## SRF1 (Protein STRUBBELIG-RECEPTOR FAMILY 1), Arabidopsis thaliana

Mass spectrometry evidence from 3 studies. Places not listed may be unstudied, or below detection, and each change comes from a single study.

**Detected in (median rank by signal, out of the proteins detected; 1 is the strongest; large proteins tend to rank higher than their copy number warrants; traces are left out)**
* whole plant  rank 6800 of 10000 (1 study)

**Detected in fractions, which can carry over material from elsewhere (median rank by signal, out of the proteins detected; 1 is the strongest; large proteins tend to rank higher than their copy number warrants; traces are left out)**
* cultured cells, clathrin-coated vesicles  rank 480 of 3400 (1 study)

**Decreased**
* Arabidopsis thaliana cell suspension cultures; light-grown vs dark-grown: quantified only in dark (n=4)